== Tb927.9.8420 (QM-like protein), Trypanosoma brucei ==

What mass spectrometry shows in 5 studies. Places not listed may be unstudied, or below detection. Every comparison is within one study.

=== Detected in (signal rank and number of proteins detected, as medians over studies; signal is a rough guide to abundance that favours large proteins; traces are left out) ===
  cultured cells; #140 of 3600 (3 studies, 82 to 210)
  bloodstream form; #190 of 3900 (1 study)

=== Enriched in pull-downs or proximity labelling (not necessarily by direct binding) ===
  CMGC kinase-TurboID vs parental cells without TurboID, in streptavidin pull-downs from procyclic Trypanosoma brucei cells: quantified only in CMGC kinase bait (n=3)